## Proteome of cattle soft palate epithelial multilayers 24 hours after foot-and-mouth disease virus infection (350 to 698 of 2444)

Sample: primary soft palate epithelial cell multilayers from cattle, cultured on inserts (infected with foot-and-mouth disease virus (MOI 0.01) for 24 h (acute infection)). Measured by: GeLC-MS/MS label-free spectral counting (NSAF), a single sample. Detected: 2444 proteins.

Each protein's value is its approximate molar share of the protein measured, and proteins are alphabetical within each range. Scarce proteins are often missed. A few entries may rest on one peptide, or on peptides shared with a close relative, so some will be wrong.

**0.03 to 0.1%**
id,description
ABHD11,sn-1-specific diacylglycerol lipase ABHD11
AHCY,Adenosylhomocysteinase
AK1,Adenylate kinase isoenzyme 1
AK3,"GTP:AMP phosphotransferase AK3, mitochondrial"
ALYREF,THO complex subunit 4
ANP32A,Acidic leucine-rich nuclear phosphoprotein 32 family member A
ARCN1,Coatomer subunit delta
ARL2,ADP-ribosylation factor-like protein 2
ARPC3,Actin-related protein 2/3 complex subunit 3
ARPC4,Actin-related protein 2/3 complex subunit 4
ARPC5L,Actin-related protein 2/3 complex subunit 5-like protein
ATP5F1D,"ATP synthase F(1) complex subunit delta, mitochondrial"
ATP5PD,"ATP synthase peripheral stalk subunit d, mitochondrial"
ATP6V1G1,V-type proton ATPase subunit G 1
B2M,Beta-2-microglobulin
BANF1,Barrier-to-autointegration factor
BUB3,Mitotic checkpoint protein BUB3
C1QBP,"Complement component 1 Q subcomponent-binding protein, mitochondrial"
C3,Complement C3
CAG23917.14,
CAND1,Cullin-associated NEDD8-dissociated protein 1
CAPN2,Calpain-2 catalytic subunit
CCT2,T-complex protein 1 subunit beta
CCT3,T-complex protein 1 subunit gamma
CCT8,T-complex protein 1 subunit theta
CDK1,Cyclin-dependent kinase 1
CHCHD3,MICOS complex subunit MIC19
CISD1,CDGSH iron-sulfur domain-containing protein 1
CLU,Clusterin
COPE,Coatomer subunit epsilon
CSRP1,Cysteine and glycine-rich protein 1
CYC1,"Cytochrome c1, heme protein, mitochondrial"
CYCS,Cytochrome c
CYRIB,CYFIP-related Rac1 interactor B
DLD,"Dihydrolipoyl dehydrogenase, mitochondrial"
ENSBTAP00000000357,Glucosamine-6-phosphate isomerase 2 - UP Q17QL1
ENSBTAP00000000465,eukaryotic translation initiation factor 3 subunit J - Refseq NP_001069611
ENSBTAP00000000556,Alpha-crystallin B chain - UP P02510
ENSBTAP00000000566,retinol binding protein 4 - HGNC:9922
ENSBTAP00000000752,tenascin C - HGNC:5318
ENSBTAP00000000805,ELAV like RNA binding protein 1 - HGNC:3312
ENSBTAP00000000941,glucuronidase beta - HGNC:4696
ENSBTAP00000001253,RAB2A member RAS oncogene family - HGNC:9763
ENSBTAP00000001580,syntaxin 12 - HGNC:11430
ENSBTAP00000001646,sodium/potassium-transporting ATPase subunit alpha-1 - Refseq NP_001070266
ENSBTAP00000001802,Galectin-3-binding protein - UP A7E3W2
ENSBTAP00000002160,no description available
ENSBTAP00000002532,vesicle transport through interaction with t-SNAREs 1B - HGNC:17793
ENSBTAP00000002654,hydroxyacyl-CoA dehydrogenase - HGNC:4799
ENSBTAP00000002770,Protein SGT1 homolog - UP Q2KIK0
ENSBTAP00000002843,Transcription elongation factor B polypeptide 1 - UP Q2KII4
ENSBTAP00000003129,cytochrome b5 type B - HGNC:24374
ENSBTAP00000003145,26S proteasome non-ATPase regulatory subunit 12 - UP Q2KJ25
ENSBTAP00000003190,Sec61 translocon beta subunit - HGNC:16993
ENSBTAP00000003340,fibrillarin - HGNC:3599
ENSBTAP00000003589,G protein subunit beta 4 - HGNC:20731
ENSBTAP00000003662,t-complex 1 - HGNC:11655
ENSBTAP00000003907,Ragulator complex protein LAMTOR1 - UP Q3T0D8
ENSBTAP00000003990,proteasome subunit beta 7 - HGNC:9544
ENSBTAP00000003999,Very long-chain specific acyl-CoA dehydrogenase mitochondrial - UP P48818
ENSBTAP00000004094,DnaJ homolog subfamily B member 11 - UP Q3ZBA6
ENSBTAP00000004145,fascin actin-bundling protein 1 - HGNC:11148
ENSBTAP00000004227,Tubulin-specific chaperone A - UP P48427
ENSBTAP00000004280,inner membrane mitochondrial protein - HGNC:6047
ENSBTAP00000004431,S-formylglutathione hydrolase - UP Q08E20
ENSBTAP00000004701,polysaccharide biosynthesis domain containing 1 - HGNC:28790
ENSBTAP00000005496,diablo IAP-binding mitochondrial protein - HGNC:21528
ENSBTAP00000005542,aminoacyl tRNA synthetase complex interacting multifunctional protein 1 - HGNC:10648
ENSBTAP00000005626,Septin-11 - UP A2VE99
ENSBTAP00000005672,coatomer protein complex subunit alpha - HGNC:2230
ENSBTAP00000005733,no description available
ENSBTAP00000006216,growth factor receptor bound protein 2 - HGNC:4566
ENSBTAP00000006245,Hsap of 1: glutathione S-transferase omega 1 - HGNC:13312
ENSBTAP00000006613,glutaredoxin 3 - HGNC:15987
ENSBTAP00000006847,no description available
ENSBTAP00000006866,60S ribosomal protein L4 - UP Q58DW0
ENSBTAP00000007050,RAB23 member RAS oncogene family - HGNC:14263
ENSBTAP00000007135,proteasome 26S subunit ATPase 1 - HGNC:9547
ENSBTAP00000007304,cytoglobin - HGNC:16505
ENSBTAP00000007443,CRK proto-oncogene adaptor protein - HGNC:2362
ENSBTAP00000007515,cellular retinoic acid binding protein 2 - HGNC:2339
ENSBTAP00000007711,Heme-binding protein 1 - UP Q148C9
ENSBTAP00000007832,eukaryotic translation initiation factor 2 subunit beta - HGNC:3266
ENSBTAP00000007976,cortactin - HGNC:3338
ENSBTAP00000008146,Hsap of 1: suppression of tumorigenicity 13 (colon carcinoma) (Hsp70 interacting protein) - HGNC:113
ENSBTAP00000008177,isocitrate dehydrogenase 3 (NAD(+)) alpha - HGNC:5384
ENSBTAP00000008431,Aconitate hydratase mitochondrial - UP P20004
ENSBTAP00000008473,dihydrolipoyllysine-residue succinyltransferase component of 2-oxoglutarate dehydrogenase complex mi
ENSBTAP00000008726,signal peptidase complex subunit 2 - HGNC:28962
ENSBTAP00000008734,Hsap of 1: protein arginine methyltransferase 1 - HGNC:5187
ENSBTAP00000008774,synaptotagmin binding cytoplasmic RNA interacting protein - HGNC:16918
ENSBTAP00000009073,Isoaspartyl peptidase/L-asparaginase Isoaspartyl peptidase/L-asparaginase alpha chain Isoaspartyl pe
ENSBTAP00000009681,transmembrane protein 43 - HGNC:28472
ENSBTAP00000009887,PGAM family member 5 mitochondrial serine/threonine protein phosphatase - HGNC:28763
ENSBTAP00000009899,Syntaxin-4 - UP Q3SWZ3
ENSBTAP00000009923,glutamate dehydrogenase 1 mitochondrial precursor - Refseq NP_872593
ENSBTAP00000010108,proteasome subunit beta 1 - HGNC:9537
ENSBTAP00000010141,SEC22 homolog B vesicle trafficking protein (gene/pseudogene) - HGNC:10700
ENSBTAP00000010153,dolichyl-phosphate mannosyltransferase subunit 1 catalytic - HGNC:3005
ENSBTAP00000010347,Glucosamine-6-phosphate isomerase 1 - UP A4FV08
ENSBTAP00000010355,sorting nexin 12 - HGNC:14976
ENSBTAP00000010569,lectin mannose binding 2 - HGNC:16986
ENSBTAP00000010616,serine and arginine rich splicing factor 10 - HGNC:16713
ENSBTAP00000010765,chaperonin containing TCP1 subunit 6A - HGNC:1620
ENSBTAP00000010922,fibronectin 1 - HGNC:3778
ENSBTAP00000010949,Succinate dehydrogenase [ubiquinone iron-sulfur subunit mitochondrial - UP Q3T189
ENSBTAP00000011016,RNA-binding protein 8A - UP Q3ZCE8
ENSBTAP00000011042,Serine protease HTRA1 - UP F1N152
ENSBTAP00000011076,Bos taurus vacuolar protein sorting 29 homolog (S. cerevisiae) (VPS29) mRNA. - RefSeq mRNA NM_001034
ENSBTAP00000011757,cellular repressor of E1A stimulated genes 1 - HGNC:2351
ENSBTAP00000012357,heterogeneous nuclear ribonucleoprotein H - Refseq NP_001180163
ENSBTAP00000012837,Alpha-1B-glycoprotein - UP Q2KJF1
ENSBTAP00000012884,interferon induced protein with tetratricopeptide repeats 3 - HGNC:5411
ENSBTAP00000013123,aspartyl-tRNA synthetase - HGNC:2678
ENSBTAP00000013464,Protein-L-isoaspartate(D-aspartate) O-methyltransferase - UP P15246
ENSBTAP00000013623,mitogen-activated protein kinase 1 - Refseq NP_786987
ENSBTAP00000014027,transmembrane emp24 domain-containing protein 4 precursor - Refseq NP_001193362
ENSBTAP00000014038,Calcineurin subunit B type 1 - UP P63099
ENSBTAP00000014476,TIMP metallopeptidase inhibitor 2 - HGNC:11821
ENSBTAP00000014511,RAB9A member RAS oncogene family - HGNC:9792
ENSBTAP00000014541,NHL repeat containing 3 - HGNC:33751
ENSBTAP00000014649,Hsap of 4: prostaglandin reductase 1 - HGNC:18429
ENSBTAP00000014805,Profilin-2 - UP Q09430
ENSBTAP00000014850,PDZ and LIM domain 1 - HGNC:2067
ENSBTAP00000014894,Alpha-actinin-4 - UP A5D7D1
ENSBTAP00000015548,Inositol monophosphatase 1 - UP P20456
ENSBTAP00000015581,Ras-related protein Rab-5C - UP Q58DS9
ENSBTAP00000015716,eukaryotic translation elongation factor 1 gamma - HGNC:3213
ENSBTAP00000015794,related RAS viral (r-ras) oncogene homolog 2 - HGNC:17271
ENSBTAP00000015828,plectin - HGNC:9069
ENSBTAP00000016122,non-POU domain containing octamer-binding - HGNC:7871
ENSBTAP00000016376,LIM domain and actin binding 1 - HGNC:24636
ENSBTAP00000016453,Apolipoprotein C-III - UP P19035
ENSBTAP00000016570,electron transfer flavoprotein alpha subunit - HGNC:3481
ENSBTAP00000016997,serine and arginine rich splicing factor 9 - HGNC:10791
ENSBTAP00000017009,receptor accessory protein 5 - HGNC:30077
ENSBTAP00000017187,thymocyte nuclear protein 1 - HGNC:29560
ENSBTAP00000017392,Phosphoserine phosphatase - UP Q2KHU0
ENSBTAP00000017397,NSF attachment protein alpha - HGNC:7641
ENSBTAP00000017500,Heat shock 70 kDa protein 1A - UP Q27975
ENSBTAP00000017593,Fatty acid-binding protein brain - UP Q09139
ENSBTAP00000017696,Hsap of 36: RNA binding motif protein Y-linked family 1 member E - HGNC:23916
ENSBTAP00000017739,Apoptosis regulator BAX - UP O02703
ENSBTAP00000017816,Proteasome subunit beta type-6 - UP Q3MHN0
ENSBTAP00000017835,Cysteine and glycine-rich protein 2 - UP Q32LE9
ENSBTAP00000017850,biliverdin reductase A - HGNC:1062
ENSBTAP00000017901,PEST proteolytic signal-containing nuclear protein - UP Q32PF3
ENSBTAP00000017988,phosphogluconate dehydrogenase - HGNC:8891
ENSBTAP00000018076,small nuclear ribonucleoprotein polypeptide A' - HGNC:11152
ENSBTAP00000018104,Ubiquitin carboxyl-terminal hydrolase isozyme L5 - UP Q9XSJ0
ENSBTAP00000018114,heterogeneous nuclear ribonucleoprotein A/B - HGNC:5034
ENSBTAP00000018479,collagen type VI alpha 3 chain - HGNC:2213
ENSBTAP00000018554,phosphoserine aminotransferase 1 - HGNC:19129
ENSBTAP00000018777,ras-related protein Rab-5B - Refseq NP_001193120
ENSBTAP00000018886,cAMP-dependent protein kinase type II-alpha regulatory subunit - UP P00515
ENSBTAP00000019167,Transmembrane protein 263 - UP Q3SYV1
ENSBTAP00000019270,ribonuclease T2 precursor - Refseq NP_001193266
ENSBTAP00000019346,V-type proton ATPase subunit d 1 - UP P61420
ENSBTAP00000019438,vesicle-associated membrane protein 3 - Refseq NP_001039380
ENSBTAP00000019505,carnitine palmitoyltransferase 2 - HGNC:2330
ENSBTAP00000019529,NADH dehydrogenase [ubiquinone 1 alpha subcomplex subunit 12 - UP O97725
ENSBTAP00000019547,Hypoxanthine-guanine phosphoribosyltransferase - UP Q3SZ18
ENSBTAP00000019973,Tubulin-folding cofactor B - UP Q5E951
ENSBTAP00000020020,trifunctional enzyme subunit alpha mitochondrial precursor - Refseq NP_776760
ENSBTAP00000020296,galactosidase beta 1 - HGNC:4298
ENSBTAP00000020308,N-sulfoglucosamine sulfohydrolase - HGNC:10818
ENSBTAP00000020701,Heme oxygenase 1 - UP Q5E9F2
ENSBTAP00000020886,proteasome 26S subunit ATPase 6 - HGNC:9553
ENSBTAP00000021025,FK506 binding protein 11 - HGNC:18624
ENSBTAP00000021434,core-binding factor beta subunit - HGNC:1539
ENSBTAP00000021699,V-type proton ATPase subunit D isoform 2 - Refseq NP_001244017
ENSBTAP00000021909,calumenin - HGNC:1458
ENSBTAP00000022299,Ubiquitin-like modifier-activating enzyme 1 - UP A3KMV5
ENSBTAP00000022514,heterogeneous nuclear ribonucleoprotein A0 - HGNC:5030
ENSBTAP00000023246,GNAS complex locus isoform GNASL - Refseq NP_851364
ENSBTAP00000023255,ATP synthase subunit e mitochondrial - UP Q00361
ENSBTAP00000023407,RAB13 member RAS oncogene family - HGNC:9762
ENSBTAP00000023455,eukaryotic translation initiation factor 1A X-linked - HGNC:3250
ENSBTAP00000023484,Hsap of 1: CDV3 homolog - HGNC:26928
ENSBTAP00000023671,RAB14 member RAS oncogene family - HGNC:16524
ENSBTAP00000023778,chaperonin containing TCP1 subunit 5 - HGNC:1618
ENSBTAP00000024107,Phosphatidylethanolamine-binding protein 1 Hippocampal cholinergic neurostimulating peptide - UP P13
ENSBTAP00000024209,NADH dehydrogenase [ubiquinone 1 subunit C2 - UP Q02827
ENSBTAP00000024427,transmembrane protein 109 - HGNC:28771
ENSBTAP00000024660,hepatoma-derived growth factor-related protein 3 - Refseq NP_001178297
ENSBTAP00000025254,glycyl-tRNA synthetase - HGNC:4162
ENSBTAP00000025318,N-acetylneuraminate synthase - HGNC:19237
ENSBTAP00000025501,glyoxalase domain containing 4 - HGNC:14111
ENSBTAP00000025586,Elongation factor Tu mitochondrial - UP P49410
ENSBTAP00000025662,Bifunctional purine biosynthesis protein PURH Phosphoribosylaminoimidazolecarboxamide formyltransfer
ENSBTAP00000025663,collagen type VI alpha 2 chain - HGNC:2212
ENSBTAP00000025807,ras-related protein Rab-21 - Refseq NP_001068785
ENSBTAP00000026393,alanyl-tRNA synthetase - HGNC:20
ENSBTAP00000026407,Tubulin polymerization-promoting protein family member 3 - UP Q3ZCC8
ENSBTAP00000026409,DExH-box helicase 9 - HGNC:2750
ENSBTAP00000026553,integrin alpha-V precursor - Refseq NP_776792
ENSBTAP00000026841,Prefoldin subunit 2 - UP A1A4P5
ENSBTAP00000027348,isocitrate dehydrogenase (NADP(+)) 1 cytosolic - HGNC:5382
ENSBTAP00000027435,Vesicle-associated membrane protein 4 - UP Q32L97
ENSBTAP00000027539,Hsap of 1: SAP domain containing ribonucleoprotein - HGNC:24432
ENSBTAP00000027662,poly(rC) binding protein 2 - HGNC:8648
ENSBTAP00000027728,no description available
ENSBTAP00000027889,Twinfilin-1 - UP Q56JV6
ENSBTAP00000028016,cathepsin K - HGNC:2536
ENSBTAP00000028864,Inhibitor of nuclear factor kappa-B kinase-interacting protein - UP A2VE53
ENSBTAP00000028983,26S protease regulatory subunit 6A - Refseq NP_001179113
ENSBTAP00000029090,Spliceosome RNA helicase DDX39B - UP Q3T147
ENSBTAP00000029348,filamin B - HGNC:3755
ENSBTAP00000029514,RAB35 member RAS oncogene family - HGNC:9774
ENSBTAP00000029809,Transmembrane protein 65 - UP Q0VCH8
ENSBTAP00000031516,MKI67 FHA domain-interacting nucleolar phosphoprotein - UP Q3SZM1
ENSBTAP00000031853,RuvB like AAA ATPase 2 - HGNC:10475
ENSBTAP00000032359,ATP synthase-coupling factor 6 mitochondrial - UP P02721
ENSBTAP00000036487,talin-1 - Refseq NP_001192357
ENSBTAP00000036917,calpastatin isoform III - Refseq NP_001025490
ENSBTAP00000037374,Hemoglobin subunit alpha - UP P01966
ENSBTAP00000038344,histone H2B type 2-E - Refseq NP_001092854
ENSBTAP00000038769,myoferlin - HGNC:3656
ENSBTAP00000040330,dolichyl-diphosphooligosaccharide--protein glycosyltransferase 48 kDa subunit precursor - Refseq NP_
ENSBTAP00000040521,DEAD-box helicase 31 - HGNC:16715
ENSBTAP00000040618,G protein-coupled receptor class C group 5 member D - HGNC:13310
ENSBTAP00000040751,KRAS proto-oncogene GTPase - HGNC:6407
ENSBTAP00000041451,cell division cycle 42 - HGNC:1736
ENSBTAP00000041616,Hsap of 36: immunoglobulin lambda constant 7 - HGNC:5861
ENSBTAP00000041617,Hsap of 36: immunoglobulin lambda constant 2 - HGNC:5856
ENSBTAP00000041837,RALY heterogeneous nuclear ribonucleoprotein - HGNC:15921
ENSBTAP00000041967,microtubule-associated protein RP/EB family member 1 - Refseq NP_001068802
ENSBTAP00000042255,tropomyosin 1 (alpha) - HGNC:12010
ENSBTAP00000042274,chaperonin containing TCP1 subunit 4 - HGNC:1617
ENSBTAP00000042386,Enoyl-CoA hydratase mitochondrial - UP Q58DM8
ENSBTAP00000042500,Mesencephalic astrocyte-derived neurotrophic factor - UP P80513
ENSBTAP00000042536,Lysosome-associated membrane glycoprotein 1 - UP Q05204
ENSBTAP00000043489,proteasome 26S subunit non-ATPase 14 - HGNC:16889
ENSBTAP00000043502,Tropomyosin beta chain - UP Q5KR48
ENSBTAP00000043729,Clathrin light chain A - UP P04973
ENSBTAP00000043732,Phosphatidylinositol transfer protein alpha isoform - UP Q2HJ54
ENSBTAP00000043789,apolipoprotein D - HGNC:612
ENSBTAP00000044075,Ubiquitin carboxyl-terminal hydrolase isozyme L1 - UP P23356
ENSBTAP00000044568,MOB kinase activator 1A - HGNC:16015
ENSBTAP00000044884,early endosome antigen 1 - HGNC:3185
ENSBTAP00000045456,Hsap of 1: hexosaminidase subunit beta - HGNC:4879
ENSBTAP00000045871,high mobility group AT-hook 1 - HGNC:5010
ENSBTAP00000046224,Density-regulated protein - UP Q2HJ47
ENSBTAP00000046882,Annexin A7 - UP P20072
ENSBTAP00000047104,DEAD-box helicase 3 X-linked - HGNC:2745
ENSBTAP00000048013,CD44 molecule (Indian blood group) - HGNC:1681
ENSBTAP00000048368,heterogeneous nuclear ribonucleoprotein U - Refseq NP_001070388
ENSBTAP00000048477,AHNAK nucleoprotein - HGNC:347
ENSBTAP00000049910,H1 histone family member X - HGNC:4722
ENSBTAP00000050728,V-type proton ATPase catalytic subunit A - UP P31404
ENSBTAP00000051209,Dolichyl-diphosphooligosaccharide--protein glycosyltransferase subunit 2 - UP Q3SZI6
ENSBTAP00000052226,no description available
ENSBTAP00000052689,lamin-B1 - Refseq NP_001096765
ENSBTAP00000052906,NADH dehydrogenase [ubiquinone flavoprotein 2 mitochondrial - UP P04394
ENSBTAP00000053400,PDGFA associated protein 1 - HGNC:14634
ENSBTAP00000053740,Hsap of 1: ribosome binding protein 1 - HGNC:10448
ENSBTAP00000053870,tumor protein D52 like 2 - HGNC:12007
ENSBTAP00000053922,legumain - HGNC:9472
ENSBTAP00000054069,no description available
ENSBTAP00000054151,protein phosphatase 1 catalytic subunit alpha - HGNC:9281
ENSBTAP00000054207,Caveolin-2 - UP Q66WT7
ENSBTAP00000054254,eukaryotic translation initiation factor 4H - Refseq NP_001069220
ENSBTAP00000054269,Fatty acid-binding protein liver - UP P80425
ENSBTAP00000054428,translin-associated protein X isoform 2 - Refseq NP_001300991
ENSBTAP00000054505,magnesium transporter 1 - HGNC:28880
ENSBTAP00000054517,calnexin - HGNC:1473
ENSBTAP00000055346,Cytosol aminopeptidase - UP P00727
ENSBTAP00000055446,Hsap of 25: cytochrome P450 family 3 subfamily A member 43 - HGNC:17450
ENSBTAP00000055488,purine rich element binding protein B - HGNC:9702
ENSBTAP00000055621,Hsap of 1: N(alpha)-acetyltransferase 10 NatA catalytic subunit - HGNC:18704
ENSBTAP00000055850,Transcription factor BTF3 homolog 4 - UP Q2KIY7
ENSBTAP00000056064,prolyl 4-hydroxylase subunit alpha 2 - HGNC:8547
ENSBTAP00000056251,60S ribosomal protein L36a - UP Q3SZ59
ENSBTAP00000056302,Actin-related protein 2/3 complex subunit 1B - UP Q58CQ2
ENSBTAP00000056437,potassium channel tetramerization domain containing 12 - HGNC:14678
FABP3,"Fatty acid-binding protein, heart"
FABP5,Fatty acid-binding protein 5
FAM162A,Protein FAM162A
FAP,Prolyl endopeptidase FAP
FLOT1,Flotillin-1
FTH1,Ferritin heavy chain
HEXA,Beta-hexosaminidase subunit alpha
HNRNPF,Heterogeneous nuclear ribonucleoprotein F
JUP,Junction plakoglobin
LZTFL1,Leucine zipper transcription factor-like protein 1
M6PR,Cation-dependent mannose-6-phosphate receptor
MRTO4,mRNA turnover protein 4 homolog
MTPN,Myotrophin
MYO1C,Unconventional myosin-Ic
NAA50,N-alpha-acetyltransferase 50
NDUFB3,NADH dehydrogenase [ubiquinone] 1 beta subcomplex subunit 3
NDUFB7,NADH dehydrogenase [ubiquinone] 1 beta subcomplex subunit 7
NME1-2,Nucleoside diphosphate kinase A 2
NR2C2AP,Nuclear receptor 2C2-associated protein
NUDT3,Diphosphoinositol polyphosphate phosphohydrolase 1
PABPC1,Polyadenylate-binding protein 1
PARK7,Parkinson disease protein 7 homolog
PCNA,Proliferating cell nuclear antigen
PDCD5,Programmed cell death protein 5
PDLIM4,PDZ and LIM domain protein 4
PITPNB,Phosphatidylinositol transfer protein beta isoform
POLR2H,"DNA-directed RNA polymerases I, II, and III subunit RPABC3"
PPA1,Inorganic pyrophosphatase
PPIC,Peptidyl-prolyl cis-trans isomerase C
PPID,Peptidyl-prolyl cis-trans isomerase D
PPP2CB,Serine/threonine-protein phosphatase 2A catalytic subunit beta isoform
PRDX3,"Thioredoxin-dependent peroxide reductase, mitochondrial"
PSMB5,Proteasome subunit beta type-5
PSMC2,26S proteasome regulatory subunit 7
PSMC5,26S proteasome regulatory subunit 8
PSMD7,26S proteasome non-ATPase regulatory subunit 7
PSMD9,26S proteasome non-ATPase regulatory subunit 9
PTBP1,Polypyrimidine tract-binding protein 1
REXO2,"Oligoribonuclease, mitochondrial"
RHOA,Transforming protein RhoA
RPL13A,Large ribosomal subunit protein uL13
RPL6,Large ribosomal subunit protein eL6
RPS12,Small ribosomal subunit protein eS12
RPS15,Small ribosomal subunit protein uS19
RRAGA,Ras-related GTP-binding protein A
SEC11A,Signal peptidase complex catalytic subunit SEC11A
SEPTIN2,Septin-2
SEPTIN7,Septin-7
SMAP,Small acidic protein
SND1,Staphylococcal nuclease domain-containing protein 1
SNRPA,U1 small nuclear ribonucleoprotein A
SNRPD1,Small nuclear ribonucleoprotein Sm D1
SRP19,Signal recognition particle 19 kDa protein
STRAP,Serine-threonine kinase receptor-associated protein
STX7,Syntaxin-7
SULT1A1,Sulfotransferase 1A1
TMCO1,Calcium load-activated calcium channel
TMED1,Transmembrane emp24 domain-containing protein 1
TMED10,Transmembrane emp24 domain-containing protein 10
TMX1,Thioredoxin-related transmembrane protein 1
UBE2H,Ubiquitin-conjugating enzyme E2 H
UBE2M,NEDD8-conjugating enzyme Ubc12
VAMP8,Vesicle-associated membrane protein 8
VAPA,Vesicle-associated membrane protein-associated protein A
VPS35,Vacuolar protein sorting-associated protein 35
YPEL5,Protein yippee-like 5

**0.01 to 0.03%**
gene or accession,description
ATP6V1B2,"V-type proton ATPase subunit B, brain isoform"
ENSBTAP00000025636,galactosidase alpha - HGNC:4296
ENSBTAP00000026323,Protein kinase C delta-binding protein - UP A4FV37
ENSBTAP00000040445,C-Myc-binding protein - UP Q2TBP7
ENSBTAP00000051744,NADH dehydrogenase [ubiquinone iron-sulfur protein 7 mitochondrial - UP P42026
ENSBTAP00000053875,Translationally-controlled tumor protein - UP Q5E984
HINT1,Adenosine 5'-monophosphoramidase HINT1
PIN1,Peptidyl-prolyl cis-trans isomerase NIMA-interacting 1